**Large ribosomal subunit protein uL10m (mrpl11) in Neurospora crassa**

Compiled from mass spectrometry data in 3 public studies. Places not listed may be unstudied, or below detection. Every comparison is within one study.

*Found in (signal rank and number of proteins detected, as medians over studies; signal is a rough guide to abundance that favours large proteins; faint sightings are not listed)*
• conidia; rank 1300 of 3600 (1 study)
• cultured cells; rank 1300 of 3200 (2 studies, 840 to 1700)
• mycelium; rank 1400 of 3600 (1 study)